**Staphylococcus aureus proteins enriched by nitroimidazole probe ABP2 at 2 µM versus DMSO**

Live Staphylococcus aureus cells were treated with ABP2, an alkyne-bearing activity-based probe built on an indolin-2-one nitroimidazole antibiotic. Labelled proteins were biotinylated by click chemistry after lysis, enriched on avidin beads and compared with pull-downs from DMSO-treated cells. Reduction of the nitro group in the bacterium is thought to produce reactive intermediates that bind proteins covalently.

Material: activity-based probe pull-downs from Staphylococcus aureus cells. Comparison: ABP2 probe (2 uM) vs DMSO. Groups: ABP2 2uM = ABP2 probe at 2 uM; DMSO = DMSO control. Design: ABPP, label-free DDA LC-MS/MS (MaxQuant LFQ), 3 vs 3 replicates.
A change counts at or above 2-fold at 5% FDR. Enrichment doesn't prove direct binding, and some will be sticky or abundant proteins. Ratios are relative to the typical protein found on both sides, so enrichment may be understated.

Of 907 proteins compared, 17 were enriched.

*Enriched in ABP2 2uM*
{"Symbol": "SAOUHSC_02778", "Name": "Uncharacterized oxidoreductase SAOUHSC_02778", "Factor": "73×", "Same direction in": "3/3"}
{"Symbol": "sbi", "Name": "Immunoglobulin-binding protein Sbi", "Factor": "7.6×", "Same direction in": "3/3"}
{"Symbol": "SAOUHSC_02912", "Name": "3-dmu-9_3-mt domain-containing protein", "Factor": "6.2×", "Same direction in": "3/3"}
{"Symbol": "hly", "Name": "Alpha-hemolysin", "Factor": "5.2×", "Same direction in": "3/3"}
{"Symbol": "isaA", "Name": "Probable transglycosylase IsaA", "Factor": "2.8×", "Same direction in": "3/3"}
{"Symbol": "sdrD", "Name": "Serine-aspartate repeat-containing protein D", "Factor": "2.7×", "Same direction in": "3/3"}
{"Symbol": "rplW", "Name": "Large ribosomal subunit protein uL23", "Factor": "2.4×", "Same direction in": "3/3"}
{"Symbol": "SAOUHSC_00562", "Name": "Phosphomethylpyrimidine kinase", "Factor": "2.3×", "Same direction in": "3/3"}
{"Symbol": "sspP", "Name": "Staphopain A", "Factor": "2.3×", "Same direction in": "2/2"}
{"Symbol": "SAOUHSC_02554", "Name": "Fe/B12 periplasmic-binding domain-containing protein", "Factor": "2.3×", "Same direction in": "3/3"}
{"Symbol": "SAOUHSC_01610", "Name": "Bacilliredoxin SAOUHSC_01610", "Factor": "2.2×", "Same direction in": "3/3"}
{"Symbol": "tpx", "Name": "Thiol peroxidase", "Factor": "2.2×", "Same direction in": "3/3"}
{"Symbol": "SAOUHSC_01039", "Name": "Lipoprotein", "Factor": "2.1×", "Same direction in": "2/2"}
{"Symbol": "SAOUHSC_00835", "Name": "Arsenate reductase", "Factor": "2.1×", "Same direction in": "3/3"}

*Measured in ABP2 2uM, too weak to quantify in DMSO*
{"Gene": "fdhD", "Name": "Sulfur carrier protein FdhD", "Replicates detected": "3/3"}
{"Gene": "SAOUHSC_02568", "Name": "bPH_3 domain-containing protein", "Replicates detected": "3/3"}
{"Gene": "SAOUHSC_00538", "Name": "Haloacid dehalogenase-like hydrolase, putative", "Replicates detected": "3/3"}

The uncharacterized oxidoreductase SAOUHSC_02778 stands far above every other protein, at roughly 70-fold enrichment. Several surface or secreted virulence proteins also rise: the immunoglobulin-binding protein Sbi, alpha-hemolysin, IsaA and SdrD. A few redox proteins appear as well, including thiol peroxidase, bacilliredoxin and arsenate reductase.